== Phaeodactylum tricornutum cultures with Rhodophyticola strain 6CLA compared with axenic cultures: proteome ==

Phaeodactylum tricornutum was grown either axenically or in long-term co-culture with Rhodophyticola strain 6CLA, a free-living member of the Rhodobacteraceae that reaches high densities and incorporates complex dissolved organic nitrogen released by the alga. Whole culture pellets containing both organisms were compared by shotgun proteomics.

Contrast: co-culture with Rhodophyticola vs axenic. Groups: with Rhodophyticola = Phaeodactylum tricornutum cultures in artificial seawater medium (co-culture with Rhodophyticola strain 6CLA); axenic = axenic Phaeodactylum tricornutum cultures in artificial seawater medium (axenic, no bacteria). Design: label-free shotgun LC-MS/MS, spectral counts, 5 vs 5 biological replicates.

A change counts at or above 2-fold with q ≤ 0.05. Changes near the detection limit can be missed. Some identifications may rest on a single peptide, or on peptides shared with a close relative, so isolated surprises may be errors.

Of 7464 proteins compared, 110 were higher and 2 lower in “with Rhodophyticola” than in “axenic”.

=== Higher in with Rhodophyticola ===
Ga0206392_3275 chaperonin GroEL [uncultured Rhodobacteriaceae sp. PT6CLA] (2746671023): 36×, 5/5 agree, q=1e-06; Ga0206392_3257 ATP synthase F1 subcomplex beta subunit [uncultured Rhodobacteriaceae sp. PT6CLA] (2746671005): 23×, 5/5 agree, q=2e-06; Ga0206392_1899 SSU ribosomal protein S1P [uncultured Rhodobacteriaceae sp. PT6CLA] (2746669647): 22×, 5/5 agree, q=1e-06; Ga0206392_2666 DNA-binding protein HU-beta [uncultured Rhodobacteriaceae sp. PT6CLA] (2746670414): 22×, 5/5 agree, q=1e-06; Ga0206392_2310 iron(III) transport system substrate-binding protein [uncultured Rhodobacteriaceae sp. PT6CLA] (2746670058): 21×, 5/5 agree, q=1e-06; Ga0206392_1113 aconitase [uncultured Rhodobacteriaceae sp. PT6CLA] (2746668861): 12×, 5/5 agree, q=7e-05; Ga0206392_2929 LSU ribosomal protein L15P [uncultured Rhodobacteriaceae sp. PT6CLA] (2746670677): 7.8×, 5/5 agree, q=0.006; Ga0206392_1350 phosphoenolpyruvate synthase [uncultured Rhodobacteriaceae sp. PT6CLA] (2746669098): 6×, 5/5 agree, q=0.02.

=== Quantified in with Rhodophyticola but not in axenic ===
Ga0206392_2882 translation elongation factor 1A (EF-1A/EF-Tu) [uncultured Rhodobacteriaceae sp. PT6CLA] (2746670630): 5/5 replicates; Ga0206392_1038 L-glutamine synthetase [uncultured Rhodobacteriaceae sp. PT6CLA] (2746668786): 5/5 replicates; Ga0206392_1597 peptide/nickel transport system substrate-binding protein [uncultured Rhodobacteriaceae sp. PT6CLA] (2746669345): 5/5 replicates; Ga0206392_1523 hypothetical protein [uncultured Rhodobacteriaceae sp. PT6CLA] (2746669271): 5/5 replicates; Ga0206392_2901 translation elongation factor 2 (EF-2/EF-G) [uncultured Rhodobacteriaceae sp. PT6CLA] (2746670649): 5/5 replicates; Ga0206392_2701 flagellin [uncultured Rhodobacteriaceae sp. PT6CLA] (2746670449): 5/5 replicates; Ga0206392_0366 TRAP-type mannitol/chloroaromatic compound transport system substrate-binding protein [uncultured Rhodobacteriaceae sp. PT6CLA] (2746668114): 5/5 replicates; Ga0206392_1052 peptide/nickel transport system substrate-binding protein [uncultured Rhodobacteriaceae sp. PT6CLA] (2746668800): 5/5 replicates; Ga0206392_3408 phasin protein [uncultured Rhodobacteriaceae sp. PT6CLA] (2746671156): 5/5 replicates; Ga0206392_2635 TRAP-type C4-dicarboxylate transport system substrate-binding protein [uncultured Rhodobacteriaceae sp. PT6CLA] (2746670383): 5/5 replicates; Ga0206392_0101 oligopeptide transport system substrate-binding protein [uncultured Rhodobacteriaceae sp. PT6CLA] (2746667849): 5/5 replicates; Ga0206392_2797 acetyl-CoA acetyltransferase [uncultured Rhodobacteriaceae sp. PT6CLA] (2746670545): 5/5 replicates; Ga0206392_2897 DNA-directed RNA polymerase subunit beta' [uncultured Rhodobacteriaceae sp. PT6CLA] (2746670645): 5/5 replicates; Ga0206392_1819 malate dehydrogenase (NAD) [uncultured Rhodobacteriaceae sp. PT6CLA] (2746669567): 5/5 replicates.
Ga0206392_2896 DNA-directed RNA polymerase subunit beta [uncultured Rhodobacteriaceae sp. PT6CLA] (2746670644): 5/5 replicates; Ga0206392_2231 polyribonucleotide nucleotidyltransferase [uncultured Rhodobacteriaceae sp. PT6CLA] (2746669979): 5/5 replicates; Ga0206392_3255 ATP synthase F1 subcomplex alpha subunit [uncultured Rhodobacteriaceae sp. PT6CLA] (2746671003): 5/5 replicates; Ga0206392_0802 peptide/nickel transport system substrate-binding protein [uncultured Rhodobacteriaceae sp. PT6CLA] (2746668550): 5/5 replicates; Ga0206392_2895 LSU ribosomal protein L12P [uncultured Rhodobacteriaceae sp. PT6CLA] (2746670643): 5/5 replicates; Ga0206392_0185 trigger factor [uncultured Rhodobacteriaceae sp. PT6CLA] (2746667933): 5/5 replicates; Ga0206392_1626 peptide/nickel transport system substrate-binding protein [uncultured Rhodobacteriaceae sp. PT6CLA] (2746669374): 5/5 replicates; Ga0206392_0480 isocitrate dehydrogenase (NADP) [uncultured Rhodobacteriaceae sp. PT6CLA] (2746668228): 5/5 replicates; Ga0206392_1717 SSU ribosomal protein S4P [uncultured Rhodobacteriaceae sp. PT6CLA] (2746669465): 5/5 replicates; 2746670692: 5/5 replicates; Ga0206392_3569 5'-nucleotidase [uncultured Rhodobacteriaceae sp. PT6CLA] (2746671317): 5/5 replicates; Ga0206392_0826 TRAP-type C4-dicarboxylate transport system substrate-binding protein [uncultured Rhodobacteriaceae sp. PT6CLA] (2746668574): 5/5 replicates; Ga0206392_0599 translation elongation factor Ts (EF-Ts) [uncultured Rhodobacteriaceae sp. PT6CLA] (2746668347): 5/5 replicates; Ga0206392_3589 monosaccharide ABC transporter substrate-binding protein (CUT2 family) [uncultured Rhodobacteriaceae sp. PT6CLA] (2746671337): 5/5 replicates.
Ga0206392_2058 carbohydrate ABC transporter substrate-binding protein (CUT1 family) [uncultured Rhodobacteriaceae sp. PT6CLA] (2746669806): 5/5 replicates; Ga0206392_1086 TRAP-type C4-dicarboxylate transport system substrate-binding protein [uncultured Rhodobacteriaceae sp. PT6CLA] (2746668834): 5/5 replicates; Ga0206392_1736 nucleoside-binding protein [uncultured Rhodobacteriaceae sp. PT6CLA] (2746669484): 5/5 replicates; Ga0206392_3507 response regulator receiver domain-containing protein [uncultured Rhodobacteriaceae sp. PT6CLA] (2746671255): 5/5 replicates; Ga0206392_2612 nitrogen regulatory protein P-II family [uncultured Rhodobacteriaceae sp. PT6CLA] (2746670360): 5/5 replicates; Ga0206392_2991 hypothetical protein [uncultured Rhodobacteriaceae sp. PT6CLA] (2746670739): 5/5 replicates; Ga0206392_0244 glyceraldehyde-3-phosphate dehydrogenase (NAD+) [uncultured Rhodobacteriaceae sp. PT6CLA] (2746667992): 5/5 replicates; Ga0206392_0674 spermidine/putrescine-binding protein [uncultured Rhodobacteriaceae sp. PT6CLA] (2746668422): 5/5 replicates; Ga0206392_1792 nucleoside-binding protein [uncultured Rhodobacteriaceae sp. PT6CLA] (2746669540): 5/5 replicates; Ga0206392_3044 putative cold-shock DNA-binding protein [uncultured Rhodobacteriaceae sp. PT6CLA] (2746670792): 5/5 replicates; Ga0206392_2871 electron transfer flavoprotein alpha subunit apoprotein [uncultured Rhodobacteriaceae sp. PT6CLA] (2746670619): 5/5 replicates; Ga0206392_3633 formate dehydrogenase major subunit [uncultured Rhodobacteriaceae sp. PT6CLA] (2746671381): 5/5 replicates; Ga0206392_3554 3-hydroxyacyl-CoA dehydrogenase [uncultured Rhodobacteriaceae sp. PT6CLA] (2746671302): 5/5 replicates; Ga0206392_2424 molecular chaperone DnaK [uncultured Rhodobacteriaceae sp. PT6CLA] (2746670172): 5/5 replicates.
Ga0206392_3105 LSU ribosomal protein L25P [uncultured Rhodobacteriaceae sp. PT6CLA] (2746670853): 5/5 replicates; Ga0206392_2934 DNA-directed RNA polymerase subunit alpha [uncultured Rhodobacteriaceae sp. PT6CLA] (2746670682): 5/5 replicates; Ga0206392_2435 SSU ribosomal protein S30P /sigma 54 modulation protein [uncultured Rhodobacteriaceae sp. PT6CLA] (2746670183): 5/5 replicates; Ga0206392_1406 ketol-acid reductoisomerase [uncultured Rhodobacteriaceae sp. PT6CLA] (2746669154): 5/5 replicates; Ga0206392_3435 protease FtsH subunit HflC [uncultured Rhodobacteriaceae sp. PT6CLA] (2746671183): 5/5 replicates; Ga0206392_2638 histidinol dehydrogenase [uncultured Rhodobacteriaceae sp. PT6CLA] (2746670386): 5/5 replicates; Ga0206392_2906 LSU ribosomal protein L4P [uncultured Rhodobacteriaceae sp. PT6CLA] (2746670654): 5/5 replicates; Ga0206392_0984 D-cysteine desulfhydrase [uncultured Rhodobacteriaceae sp. PT6CLA] (2746668732): 5/5 replicates; Ga0206392_2909 LSU ribosomal protein L2P [uncultured Rhodobacteriaceae sp. PT6CLA] (2746670657): 5/5 replicates; Ga0206392_3434 protease FtsH subunit HflK [uncultured Rhodobacteriaceae sp. PT6CLA] (2746671182): 5/5 replicates; Ga0206392_3222 TRAP-type C4-dicarboxylate transport system substrate-binding protein [uncultured Rhodobacteriaceae sp. PT6CLA] (2746670970): 5/5 replicates; Ga0206392_0651 Fe-Mn family superoxide dismutase [uncultured Rhodobacteriaceae sp. PT6CLA] (2746668399): 5/5 replicates; Ga0206392_2798 3-oxoacyl-[acyl-carrier-protein] reductase /acetoacetyl-CoA reductase [uncultured Rhodobacteriaceae sp. PT6CLA] (2746670546): 5/5 replicates; Ga0206392_1818 succinyl-CoA synthetase (ADP-forming) beta subunit [uncultured Rhodobacteriaceae sp. PT6CLA] (2746669566): 5/5 replicates.
Ga0206392_2921 LSU ribosomal protein L5P [uncultured Rhodobacteriaceae sp. PT6CLA] (2746670669): 5/5 replicates; Ga0206392_0600 SSU ribosomal protein S2P [uncultured Rhodobacteriaceae sp. PT6CLA] (2746668348): 5/5 replicates; Ga0206392_2094 NitT/TauT family transport system substrate-binding protein [uncultured Rhodobacteriaceae sp. PT6CLA] (2746669842): 5/5 replicates; Ga0206392_0188 LSU ribosomal protein L9P [uncultured Rhodobacteriaceae sp. PT6CLA] (2746667936): 5/5 replicates; Ga0206392_2900 SSU ribosomal protein S7P [uncultured Rhodobacteriaceae sp. PT6CLA] (2746670648): 5/5 replicates; Ga0206392_2872 electron transfer flavoprotein beta subunit [uncultured Rhodobacteriaceae sp. PT6CLA] (2746670620): 5/5 replicates; Ga0206392_0535 amino acid/amide ABC transporter substrate-binding protein (HAAT family) [uncultured Rhodobacteriaceae sp. PT6CLA] (2746668283): 5/5 replicates; Ga0206392_2904 SSU ribosomal protein S10P [uncultured Rhodobacteriaceae sp. PT6CLA] (2746670652): 5/5 replicates; 2746670695: 5/5 replicates; Ga0206392_2923 SSU ribosomal protein S8P [uncultured Rhodobacteriaceae sp. PT6CLA] (2746670671): 5/5 replicates; Ga0206392_0762 SSU ribosomal protein S9P [uncultured Rhodobacteriaceae sp. PT6CLA] (2746668510): 5/5 replicates; Ga0206392_2030 hypothetical protein [uncultured Rhodobacteriaceae sp. PT6CLA] (2746669778): 5/5 replicates; Ga0206392_1812 2-oxoglutarate dehydrogenase E2 component [uncultured Rhodobacteriaceae sp. PT6CLA] (2746669560): 5/5 replicates; Ga0206392_3639 hypothetical protein [uncultured Rhodobacteriaceae sp. PT6CLA] (2746671387): 5/5 replicates.
Ga0206392_2608 thioredoxin [uncultured Rhodobacteriaceae sp. PT6CLA] (2746670356): 5/5 replicates; Ga0206392_3508 response regulator receiver domain-containing protein [uncultured Rhodobacteriaceae sp. PT6CLA] (2746671256): 5/5 replicates; Ga0206392_1883 SSU ribosomal protein S16P [uncultured Rhodobacteriaceae sp. PT6CLA] (2746669631): 5/5 replicates; Ga0206392_3190 LSU ribosomal protein L28P [uncultured Rhodobacteriaceae sp. PT6CLA] (2746670938): 5/5 replicates; Ga0206392_3607 carbohydrate ABC transporter substrate-binding protein (CUT1 family) [uncultured Rhodobacteriaceae sp. PT6CLA] (2746671355): 5/5 replicates; Ga0206392_0981 glycine betaine/proline transport system ATP-binding protein [uncultured Rhodobacteriaceae sp. PT6CLA] (2746668729): 5/5 replicates; Ga0206392_2618 enamine deaminase RidA (YjgF/YER057c/UK114 family) [uncultured Rhodobacteriaceae sp. PT6CLA] (2746670366): 5/5 replicates; Ga0206392_0491 Fe-S cluster assembly ATP-binding protein [uncultured Rhodobacteriaceae sp. PT6CLA] (2746668239): 5/5 replicates; Ga0206392_2229 1-Cys peroxiredoxin [uncultured Rhodobacteriaceae sp. PT6CLA] (2746669977): 5/5 replicates; Ga0206392_2021 putative tricarboxylic transport membrane protein [uncultured Rhodobacteriaceae sp. PT6CLA] (2746669769): 5/5 replicates; Ga0206392_0763 LSU ribosomal protein L13P [uncultured Rhodobacteriaceae sp. PT6CLA] (2746668511): 5/5 replicates; Ga0206392_1766 amino acid ABC transporter substrate-binding protein (PAAT family) [uncultured Rhodobacteriaceae sp. PT6CLA] (2746669514): 5/5 replicates; Ga0206392_2641 nucleotide-binding universal stress UspA family protein [uncultured Rhodobacteriaceae sp. PT6CLA] (2746670389): 5/5 replicates; Ga0206392_2589 propanol-preferring alcohol dehydrogenase [uncultured Rhodobacteriaceae sp. PT6CLA] (2746670337): 5/5 replicates.
Ga0206392_2924 LSU ribosomal protein L6P [uncultured Rhodobacteriaceae sp. PT6CLA] (2746670672): 5/5 replicates; Ga0206392_2198 amino acid/amide ABC transporter substrate-binding protein (HAAT family) [uncultured Rhodobacteriaceae sp. PT6CLA] (2746669946): 5/5 replicates; Ga0206392_2409 transcription termination factor Rho [uncultured Rhodobacteriaceae sp. PT6CLA] (2746670157): 5/5 replicates; Ga0206392_0982 glycine betaine/proline transport system substrate-binding protein [uncultured Rhodobacteriaceae sp. PT6CLA] (2746668730): 5/5 replicates; Ga0206392_2893 LSU ribosomal protein L1P [uncultured Rhodobacteriaceae sp. PT6CLA] (2746670641): 5/5 replicates; Ga0206392_2892 LSU ribosomal protein L11P [uncultured Rhodobacteriaceae sp. PT6CLA] (2746670640): 5/5 replicates; Ga0206392_1295 taurine transport system substrate-binding protein [uncultured Rhodobacteriaceae sp. PT6CLA] (2746669043): 5/5 replicates; Ga0206392_1446 3-oxoacyl-[acyl-carrier protein] reductase [uncultured Rhodobacteriaceae sp. PT6CLA] (2746669194): 5/5 replicates; Ga0206392_2690 DNA polymerase III beta subunit [uncultured Rhodobacteriaceae sp. PT6CLA] (2746670438): 5/5 replicates; Ga0206392_2905 LSU ribosomal protein L3P [uncultured Rhodobacteriaceae sp. PT6CLA] (2746670653): 5/5 replicates; Ga0206392_3073 integration host factor subunit beta [uncultured Rhodobacteriaceae sp. PT6CLA] (2746670821): 5/5 replicates; Ga0206392_2910 SSU ribosomal protein S19P [uncultured Rhodobacteriaceae sp. PT6CLA] (2746670658): 5/5 replicates; Ga0206392_3387 uncharacterized membrane protein [uncultured Rhodobacteriaceae sp. PT6CLA] (2746671135): 5/5 replicates; Ga0206392_3274 chaperonin GroES [uncultured Rhodobacteriaceae sp. PT6CLA] (2746671022): 5/5 replicates.
Ga0206392_1353 ATP-dependent Clp protease proteolytic subunit ClpP [uncultured Rhodobacteriaceae sp. PT6CLA] (2746669101): 5/5 replicates; Ga0206392_0993 nucleoside diphosphate kinase [uncultured Rhodobacteriaceae sp. PT6CLA] (2746668741): 5/5 replicates; Ga0206392_0891 cytoskeletal protein CcmA (bactofilin family) [uncultured Rhodobacteriaceae sp. PT6CLA] (2746668639): 5/5 replicates; Ga0206392_2478 acetyl-CoA C-acetyltransferase [uncultured Rhodobacteriaceae sp. PT6CLA] (2746670226): 5/5 replicates.

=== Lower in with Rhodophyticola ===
Phatr3_J46718.p1: 5.4×, 5/5 agree, q=0.03; Predicted protein {ECO:0000313 (Phatr3_J46597.p1): 4.4×, 5/5 agree, q=0.03.

Almost all proteins higher in the co-culture belong to Rhodophyticola, so they mark bacterial biomass and not induction in the alga. Besides abundant housekeeping proteins such as GroEL, EF-Tu and ribosomal proteins, they include substrate-binding proteins for peptide, taurine, iron(III), mannitol and C4-dicarboxylate transport, plus flagellin and the storage-granule protein phasin. Low signals for conserved proteins in axenic cultures probably come from peptides shared with algal homologues, so those fold changes are approximate.